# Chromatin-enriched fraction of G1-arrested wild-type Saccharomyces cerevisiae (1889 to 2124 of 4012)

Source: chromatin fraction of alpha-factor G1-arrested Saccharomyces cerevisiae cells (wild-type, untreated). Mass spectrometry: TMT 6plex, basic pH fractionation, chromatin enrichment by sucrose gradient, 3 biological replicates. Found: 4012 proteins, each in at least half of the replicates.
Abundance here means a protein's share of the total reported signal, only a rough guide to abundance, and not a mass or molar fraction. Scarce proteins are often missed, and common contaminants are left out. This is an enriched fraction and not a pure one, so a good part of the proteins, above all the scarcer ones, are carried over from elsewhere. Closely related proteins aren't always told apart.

1889. Transcription activator of gluconeogenesis ERT1 (ERT1); 90 ppm, known location: cytoplasm and nucleus
1890. Inorganic pyrophosphatase, mitochondrial (PPA2); 90 ppm, known location: mitochondrion
1891. Antiviral protein SKI8 (SKI8); 90 ppm, known location: cytoplasm and nucleus
1892. 26S proteasome regulatory subunit RPN12 (RPN12); 90 ppm
1893. CCR4-Not complex 3'-5'-exoribonuclease subunit Ccr4 (CCR4); 90 ppm, known location: cytoplasm and nucleus
1894. Ras-like protein 1 (RAS1); 90 ppm, known location: cell membrane
1895. Pre-mRNA-splicing factor CEF1 (CEF1); 90 ppm, known location: cytoplasm and nucleus
1896. Actin-interacting protein 1 (AIP1); 90 ppm, known location: cytoplasm and cytoskeleton
1897. Actin patches distal protein 1 (APD1); 90 ppm, known location: cytoplasm and nucleus
1898. Cell division control protein 10 (CDC10); 90 ppm, known location: membrane and bud neck
1899. Putative oxidoreductase TDA3 (TDA3); 90 ppm, known location: cytoplasm and late endosome
1900. Serine/threonine-protein kinase RIO1 (RIO1); 90 ppm, known location: cytoplasm
1901. Glycogen phosphorylase (GPH1); 90 ppm, known location: cytoplasm and cytosol
1902. Ferulic acid decarboxylase 1 (FDC1); 90 ppm, known location: cytoplasm
1903. Acetolactate synthase small subunit, mitochondrial (ILV6); 89 ppm, known location: mitochondrion
1904. Proteasome subunit beta type-5 (PRE2); 89 ppm, known location: cytoplasm and nucleus
1905. RNA-binding protein RMD9-like, mitochondrial (YBR238C); 89 ppm, known location: mitochondrion
1906. Protein transport protein TIP20 (TIP20); 89 ppm, known location: endoplasmic reticulum
1907. DNA polymerase alpha-binding protein (CTF4); 89 ppm, known location: nucleus
1908. S-adenosylmethionine permease SAM3 (SAM3); 89 ppm, known location: membrane and endoplasmic reticulum
1909. Factor arrest protein 11 (FAR11); 89 ppm
1910. Transaminated amino acid decarboxylase (ARO10); 89 ppm, known location: cytoplasm
1911. A-factor-processing enzyme (STE23); 89 ppm, known location: membrane
1912. Pleckstrin homology domain protein OPY1 (OPY1); 89 ppm, known location: cell membrane and cytoplasm
1913. GID complex subunit 8 (GID8); 89 ppm, known location: nucleus and cytoplasm
1914. U1 small nuclear ribonucleoprotein component SNU71 (SNU71); 89 ppm, known location: cytoplasm and nucleus
1915. RQC trigger complex subunit RQT4 (RQT4); 89 ppm, known location: cytoplasm and cytosol
1916. Zinc finger protein RME1 (RME1); 89 ppm, known location: nucleus
1917. Protein-lysine N-methyltransferase EFM5 (EFM5); 88 ppm, known location: cytoplasm
1918. Vacuolar protein sorting-associated protein 21 (VPS21); 88 ppm, known location: endosome membrane and mitochondrion
1919. Glutathione reductase (GLR1); 88 ppm, known location: cytoplasm and nucleus
1920. Sedoheptulose 1,7-bisphosphatase (SHB17); 88 ppm, known location: cytoplasm and nucleus
1921. Probable transcription factor HMS2 (HMS2); 88 ppm, known location: cytoplasm and nucleus
1922. mRNA cleavage and polyadenylation factor CLP1 (CLP1); 88 ppm, known location: nucleus
1923. Monothiol glutaredoxin-3 (GRX3); 88 ppm
1924. Glycerophosphocholine acyltransferase 1 (GPC1); 88 ppm, known location: membrane
1925. Cu(2+) suppressing and bleomycin sensitive protein 1 (CUB1); 88 ppm, known location: cytoplasm and nucleus
1926. Sister chromatid cohesion protein PDS5 (PDS5); 88 ppm, known location: nucleus
1927. Protein BCK2 (BCK2); 88 ppm
1928. Aspartic proteinase 3 (YPS1); 87 ppm, known location: cell membrane
1929. UPF0642 protein YBL028C (YBL028C); 87 ppm
1930. Rotenone-insensitive NADH-ubiquinone oxidoreductase, mitochondrial (NDI1); 87 ppm, known location: mitochondrion
1931. Mitochondrial 2-oxodicarboxylate carrier 2 (ODC2); 87 ppm, known location: mitochondrion
1932. Sec sixty-one protein homolog (SSH1); 87 ppm, known location: endoplasmic reticulum
1933. Vacuolar protein sorting-associated protein 53 (VPS53); 87 ppm, known location: Golgi and endosome membrane
1934. General negative regulator of transcription subunit 3 (NOT3); 87 ppm, known location: cytoplasm and nucleus
1935. Urea amidolyase (DUR1,2); 87 ppm
1936. Serine/threonine-protein kinase TEL1 (TEL1); 87 ppm, known location: nucleus and chromosome
1937. Endoribonuclease YSH1 (YSH1); 87 ppm, known location: nucleus
1938. Isocitrate dehydrogenase [NADP], mitochondrial (IDP1); 87 ppm, known location: mitochondrion
1939. Protein MUK1 (MUK1); 87 ppm, known location: cytoplasm
1940. Phenylalanine--tRNA ligase, mitochondrial (MSF1); 87 ppm, known location: mitochondrion
1941. Chorismate synthase ARO2 (ARO2); 87 ppm
1942. tRNA threonylcarbamoyladenosine dehydratase 2 (TCD2); 87 ppm, known location: mitochondrion
1943. Aromatic amino acid aminotransferase 2 (ARO9); 87 ppm, known location: cytoplasm
1944. HAT1-interacting factor 1 (HIF1); 87 ppm, known location: nucleus
1945. HDA1 complex subunit 2 (HDA2); 87 ppm, known location: nucleus
1946. Uncharacterized protein YJL049W (YJL049W); 87 ppm
1947. Large ribosomal subunit protein bL19m (IMG1); 86 ppm, known location: mitochondrion
1948. Protein BCH1 (BCH1); 86 ppm, known location: Golgi
1949. Guanosine-diphosphatase (GDA1); 86 ppm, known location: Golgi
1950. Invertase 2 (SUC2); 86 ppm, known location: cytoplasm and secreted
1951. Protein phosphatase 1 regulatory subunit SDS22 (SDS22); 86 ppm, known location: nucleus
1952. ATP-dependent permease PDR15 (PDR15); 86 ppm, known location: membrane
1953. DNA-3-methyladenine glycosylase (MAG1); 86 ppm, known location: nucleus
1954. 1-acylglycerol-3-phosphate O-acyltransferase ICT1 (ICT1); 86 ppm
1955. Protein KTI12 (KTI12); 86 ppm, known location: cytoplasm and nucleus
1956. SIT4-associating protein SAP190 (SAP190); 86 ppm, known location: cytoplasm
1957. Ribosomal lysine N-methyltransferase 1 (RKM1); 86 ppm, known location: cytoplasm and nucleus
1958. Pre-rRNA-processing protein TSR2 (TSR2); 86 ppm, known location: cytoplasm and nucleus
1959. AP-3 complex subunit mu (APM3); 86 ppm, known location: Golgi and cytoplasmic vesicle membrane
1960. SUMO-conjugating enzyme UBC9 (UBC9); 85 ppm, known location: nucleus
1961. Pyridoxamine 5'-phosphate oxidase homolog (YPR172W); 85 ppm, known location: cytoplasm and nucleus
1962. Ceramide synthase LAG1 (LAG1); 85 ppm, known location: endoplasmic reticulum
1963. Protein virilizer (VIR1); 85 ppm, known location: cytoplasm and nucleus
1964. UBX domain-containing protein 2 (UBX2); 85 ppm, known location: endoplasmic reticulum
1965. Leu/Val/Ile amino-acid permease (BAP2); 85 ppm, known location: cell membrane
1966. Methylenetetrahydrofolate dehydrogenase [NAD(+)] (MTD1); 85 ppm, known location: cytoplasm and nucleus
1967. Small ribosomal subunit protein bS18m (RSM18); 85 ppm, known location: mitochondrion
1968. Uracil-DNA glycosylase (UNG1); 85 ppm, known location: mitochondrion and nucleus
1969. Large ribosomal subunit protein uL23m (MRP20); 85 ppm, known location: mitochondrion
1970. Delta(7)-sterol 5(6)-desaturase ERG3 (ERG3); 85 ppm, known location: endoplasmic reticulum
1971. cAMP-dependent protein kinase type 3 (TPK3); 85 ppm
1972. Phosphoribomutase (PRM15); 84 ppm, known location: cytoplasm and nucleus
1973. Factor-induced gene 1 protein (FIG1); 84 ppm, known location: membrane
1974. Styryl dye vacuolar localization protein 3 (SVL3); 84 ppm, known location: cytoplasm and bud
1975. Protein STE5 (STE5); 84 ppm, known location: cytoplasm
1976. Nicotinamide/nicotinic acid mononucleotide adenylyltransferase 1 (NMA1); 84 ppm, known location: cytoplasm and nucleus
1977. Adenosine kinase (ADO1); 84 ppm
1978. Tubulin alpha-1 chain (TUB1); 84 ppm, known location: cytoplasm and cytoskeleton
1979. GTPase-activating protein BEM3 (BEM3); 84 ppm, known location: cytoplasm
1980. 5'-AMP-activated protein kinase subunit gamma (SNF4); 84 ppm, known location: nucleus and cytoplasm
1981. Folic acid synthesis protein FOL1 (FOL1); 84 ppm, known location: mitochondrion
1982. GRASP65 homolog protein 1 (GRH1); 84 ppm, known location: cytoplasm and Golgi
1983. N-terminal acetyltransferase A complex catalytic subunit ARD1 (ARD1); 84 ppm, known location: cytoplasm
1984. Phosphatidate cytidylyltransferase (CDS1); 84 ppm, known location: endoplasmic reticulum and cytoplasmic vesicle
1985. Pre-mRNA-processing protein 45 (PRP45); 84 ppm, known location: nucleus
1986. Nonsense-mediated decay protein 4 (NMD4); 84 ppm, known location: cytoplasm
1987. Pre-mRNA-processing ATP-dependent RNA helicase PRP5 (PRP5); 84 ppm, known location: nucleus
1988. Cell division control protein 4 (CDC4); 84 ppm, known location: nucleus
1989. Retrograde regulation protein 2 (RTG2); 83 ppm
1990. Large ribosomal subunit protein uL4B (RPL4B); 83 ppm, known location: cytoplasm and nucleus
1991. Nonsense-mediated mRNA decay factor EBS1 (EBS1); 83 ppm, known location: nucleus and chromosome
1992. Transposon Ty1-DR6 Gag polyprotein (TY1A-DR6); 83 ppm, known location: cytoplasm
1993. Uncharacterized protein YKR011C (YKR011C); 83 ppm
1994. Protein N-terminal amidase (NTA1); 83 ppm
1995. Probable oxidoreductase ENV9 (ENV9); 83 ppm, known location: lipid droplet and membrane
1996. Inhibitory regulator protein BUD2/CLA2 (BUD2); 83 ppm
1997. Translocation protein SEC72 (SEC72); 83 ppm, known location: cytoplasm
1998. Histone deacetylase complex subunit CTI6 (CTI6); 83 ppm, known location: nucleus
1999. Cytochrome c oxidase subunit 5A, mitochondrial (COX5A); 83 ppm, known location: mitochondrion
2000. Probable pseudouridine-5'-phosphatase YKL033W-A (YKL033W-A); 83 ppm
2001. Transcription factor-like protein EUC1 (EUC1); 83 ppm, known location: chromosome
2002. DNA ligase 1 (CDC9); 83 ppm, known location: mitochondrion and nucleus
2003. Vacuolar basic amino acid transporter VSB1 (VSB1); 83 ppm, known location: vacuole
2004. Transposon Ty1-PR3 Gag-Pol polyprotein (TY1B-PR3); 82 ppm, known location: cytoplasm and nucleus
2005. GPN-loop GTPase 1 (NPA3); 82 ppm, known location: cytoplasm
2006. Mitochondrial peculiar membrane protein 1 (MPM1); 82 ppm, known location: mitochondrion
2007. Chromatin assembly factor 1 subunit B (CAC2); 82 ppm, known location: nucleus
2008. Protein BMH2 (BMH2); 82 ppm, known location: cytoplasm and nucleus
2009. General transcriptional corepressor CYC8 (CYC8); 82 ppm, known location: nucleus
2010. Large ribosomal subunit protein uL3m (MRPL9); 82 ppm, known location: mitochondrion
2011. Protein phosphatase 2C homolog 7, mitochondrial (PTC7); 82 ppm, known location: mitochondrion
2012. NAD-dependent malic enzyme, mitochondrial (MAE1); 82 ppm, known location: mitochondrion
2013. Protein YOP1 (YOP1); 82 ppm, known location: endoplasmic reticulum and Golgi
2014. Translation initiation factor IF-2, mitochondrial (IFM1); 82 ppm, known location: mitochondrion
2015. SIR4-interacting protein SIF2 (SIF2); 82 ppm, known location: nucleus
2016. Protein JSN1 (JSN1); 82 ppm
2017. NifU-like protein, mitochondrial (NFU1); 81 ppm, known location: mitochondrion
2018. Nucleolar protein 19 (NOP19); 81 ppm, known location: nucleus and nucleolus
2019. 18S rRNA (guanine(1575)-N(7))-methyltransferase (BUD23); 81 ppm, known location: cytoplasm and nucleus
2020. Importin beta SMX1 (SXM1); 81 ppm, known location: cytoplasm and nucleus
2021. Mitochondrial translation optimization protein 1 (MTO1); 81 ppm, known location: mitochondrion
2022. Vacuolar protein sorting-associated protein 4 (VPS4); 81 ppm, known location: endosome membrane
2023. Sideroflexin FSF1 (FSF1); 81 ppm, known location: mitochondrion
2024. Inner kinetochore subunit NKP1 (NKP1); 81 ppm, known location: nucleus and chromosome
2025. Glutamine-dependent NAD(+) synthetase (QNS1); 81 ppm
2026. Trafficking protein particle complex II-specific subunit 130 (TRS130); 81 ppm, known location: Golgi
2027. Ornithine decarboxylase (SPE1); 81 ppm, known location: cytoplasm
2028. Putative mitochondrial cysteine synthase (MCY1); 81 ppm, known location: mitochondrion
2029. Cytochrome b-c1 complex subunit Rieske, mitochondrial (RIP1); 81 ppm, known location: mitochondrion
2030. Ribonuclease Z (TRZ1); 81 ppm, known location: cytoplasm and nucleus
2031. Flippase kinase 1 (FPK1); 80 ppm, known location: cytoplasm and cell membrane
2032. Ribose-5-phosphate isomerase (RKI1); 80 ppm
2033. Glutaredoxin-2 (GRX2); 80 ppm, known location: cytoplasm and mitochondrion
2034. ATP-dependent DNA helicase SRS2 (SRS2); 80 ppm, known location: nucleus
2035. General control transcription factor GCN4 (GCN4); 80 ppm, known location: nucleus
2036. Mitochondrial glycine transporter YMC1 (YMC1); 80 ppm, known location: mitochondrion
2037. Phospholipid-transporting ATPase accessory subunit LEM3 (LEM3); 80 ppm, known location: cell membrane
2038. Large ribosomal subunit protein eL33B (RPL33B); 80 ppm, known location: cytoplasm
2039. Mitochondrial ATPase complex subunit ATP10 (ATP10); 80 ppm, known location: mitochondrion
2040. Ubiquitin-like-specific protease 1 (ULP1); 80 ppm
2041. Sterol regulatory element-binding protein ECM22 (ECM22); 80 ppm, known location: cytoplasm and nucleus
2042. Pre-mRNA-splicing factor SAD1 (SAD1); 80 ppm, known location: nucleus
2043. Superkiller protein 7 (SKI7); 80 ppm, known location: cytoplasm
2044. MAP kinase kinase MKK2/SSP33 (MKK2); 80 ppm
2045. Glyceraldehyde-3-phosphate dehydrogenase 2 (TDH2); 79 ppm, known location: cytoplasm
2046. Ubiquinone biosynthesis protein COQ4, mitochondrial (COQ4); 79 ppm, known location: mitochondrion
2047. Protein PET54 (PET54); 79 ppm, known location: mitochondrion
2048. Protein ECM21 (ECM21); 79 ppm, known location: cytoplasm
2049. Nucleus-vacuole junction protein 2 (NVJ2); 79 ppm, known location: endoplasmic reticulum and nucleus
2050. Protein arginine N-methyltransferase SFM1 (SFM1); 79 ppm, known location: cytoplasm
2051. Nicotinamide mononucleotide adenylyltransferase (POF1); 79 ppm, known location: cytoplasm and nucleus
2052. Serine/threonine-protein phosphatase PP-Z2 (PPZ2); 79 ppm
2053. Serine/threonine-protein kinase KIN2 (KIN2); 79 ppm, known location: cytoplasm and cell membrane
2054. Protein BCH2 (BCH2); 79 ppm, known location: Golgi
2055. Mitochondrial COX1 translation regulator PET309 (PET309); 78 ppm, known location: mitochondrion
2056. Transcriptional regulator MET31 (MET31); 78 ppm, known location: cytoplasm and nucleus
2057. Alpha-1,2 mannosyltransferase KTR1 (KTR1); 78 ppm, known location: Golgi
2058. Protein STB1 (STB1); 78 ppm, known location: cytoplasm and nucleus
2059. Fatty acyl-CoA synthetase and RNA processing-associated kinase 1 (FRK1); 78 ppm, known location: cytoplasm
2060. Protein ZRG17 (ZRG17); 78 ppm, known location: endoplasmic reticulum
2061. Endopolyphosphatase (PPN1); 78 ppm, known location: vacuole and cytoplasm
2062. Ribonucleases P/MRP protein subunit POP6 (POP6); 78 ppm, known location: nucleus
2063. Protein ERP2 (ERP2); 78 ppm, known location: endoplasmic reticulum
2064. Biotin--protein ligase (BPL1); 78 ppm, known location: cytoplasm
2065. Increased recombination centers protein 21 (IRC21); 78 ppm
2066. Ty transcription activator TEC1 (TEC1); 78 ppm, known location: nucleus
2067. DNA topoisomerase 3 (TOP3); 78 ppm
2068. Pre-mRNA-processing factor 39 (PRP39); 78 ppm, known location: nucleus
2069. ATP-dependent RNA helicase MRH4, mitochondrial (MRH4); 78 ppm, known location: mitochondrion
2070. Transcriptional activator/repressor GIS1 (GIS1); 78 ppm, known location: nucleus
2071. Translation machinery-associated protein 20 (TMA20); 78 ppm, known location: cytoplasm
2072. Large ribosomal subunit protein uL5m (MRPL7); 77 ppm, known location: mitochondrion
2073. Potassium-activated aldehyde dehydrogenase, mitochondrial (ALD4); 77 ppm, known location: mitochondrion
2074. Ankyrin repeat-containing protein YCR051W (YCR051W); 77 ppm
2075. Vacuolar protein-sorting-associated protein 60 (VPS60); 77 ppm, known location: endosome membrane and vacuole
2076. Transcription factor PDR3 (PDR3); 77 ppm, known location: nucleus
2077. Cell division control protein 13 (CDC13); 77 ppm, known location: chromosome and telomere
2078. Ribokinase (RBK1); 77 ppm, known location: cytoplasm and nucleus
2079. Pre-mRNA-splicing factor CLF1 (CLF1); 76 ppm, known location: nucleus
2080. Thiamine pyrophosphokinase (THI80); 76 ppm
2081. RNA-binding protein VTS1 (VTS1); 76 ppm, known location: cytoplasm and cytosol
2082. CTP synthase 2 (URA8); 76 ppm, known location: cytoplasm
2083. Mitochondrial import inner membrane translocase subunit TIM23 (TIM23); 76 ppm, known location: mitochondrion
2084. Proteasome subunit beta type-4 (PRE1); 76 ppm, known location: cytoplasm and nucleus
2085. ATPase expression protein 1, mitochondrial (AEP1); 76 ppm, known location: mitochondrion
2086. Endoplasmic reticulum membrane protein complex subunit 10 (EMC10); 76 ppm, known location: endoplasmic reticulum
2087. ERAD-associated E3 ubiquitin-protein ligase DOA10 (SSM4); 76 ppm, known location: endoplasmic reticulum and nucleus
2088. Mannosyltransferase regulator 4 (MNN4); 76 ppm, known location: Golgi
2089. DNA polymerase delta subunit 3 (POL32); 76 ppm, known location: nucleus
2090. Ribonuclease P protein component, mitochondrial (RPM2); 76 ppm, known location: mitochondrion
2091. Threonine--tRNA ligase, mitochondrial (MST1); 76 ppm, known location: mitochondrion
2092. Protein SDS23 (SDS23); 75 ppm, known location: cytoplasm and nucleus
2093. Crossover junction endonuclease MMS4 (MMS4); 75 ppm, known location: nucleus
2094. D-serine dehydratase (DSD1); 75 ppm
2095. Uncharacterized protein YEL025C (YEL025C); 75 ppm, known location: membrane
2096. DNA polymerase epsilon subunit B (DPB2); 75 ppm, known location: cytoplasm and nucleus
2097. Choline kinase (CKI1); 75 ppm, known location: cytoplasm
2098. Prenylated Rab acceptor 1 (YIP3); 75 ppm, known location: Golgi and peroxisome
2099. DNA primase large subunit (PRI2); 75 ppm
2100. 3-oxoacyl-[acyl-carrier-protein] synthase homolog (CEM1); 75 ppm, known location: mitochondrion
2101. Decapping nuclease RAI1 (RAI1); 75 ppm, known location: nucleus
2102. Cell division control protein 11 (CDC11); 75 ppm, known location: membrane and bud neck
2103. Protein arginine N-methyltransferase 2 (RMT2); 74 ppm, known location: cytoplasm and nucleus
2104. D-arabinono-1,4-lactone oxidase (ALO1); 74 ppm, known location: mitochondrion
2105. Inosine triphosphate pyrophosphatase (HAM1); 74 ppm, known location: cytoplasm and nucleus
2106. Putative 6-phosphofructo-2-kinase/fructose-2,6-bisphosphatase YLR345W (YLR345W); 74 ppm, known location: cytoplasm
2107. AP-1 complex subunit sigma-1 (APS1); 74 ppm, known location: cytoplasm and nucleus
2108. Uncharacterized protein YGR117C (YGR117C); 74 ppm
2109. THO complex subunit THP2 (THP2); 74 ppm, known location: nucleus
2110. Histidine protein methyltransferase 1 (HPM1); 74 ppm, known location: cytoplasm and nucleus
2111. CWF19-like protein DRN1 (DRN1); 74 ppm, known location: nucleus and cytoplasm
2112. Small ribosomal subunit protein bS1m (MRP51); 74 ppm, known location: mitochondrion
2113. Ubiquitin-conjugating enzyme E2 4 (UBC4); 74 ppm
2114. Ceramide synthase subunit LIP1 (LIP1); 74 ppm, known location: endoplasmic reticulum
2115. Orotidine 5'-phosphate decarboxylase (URA3); 74 ppm
2116. Protein HOS4 (HOS4); 74 ppm
2117. Nitrogen permease regulator 3 (NPR3); 74 ppm, known location: vacuole
2118. Delta-aminolevulinic acid dehydratase (HEM2); 74 ppm
2119. Osmolarity two-component system protein SSK1 (SSK1); 74 ppm, known location: cytoplasm
2120. Recyclin-1 (RCY1); 74 ppm, known location: cytoplasm and bud neck
2121. Dihydroorotase (URA4); 74 ppm
2122. Protein MSO1 (MSO1); 74 ppm
2123. Small ribosomal subunit protein mS43 (MRP1); 73 ppm, known location: mitochondrion
2124. Probable GTPase-activating protein GYL1 (GYL1); 73 ppm, known location: cytoplasm and bud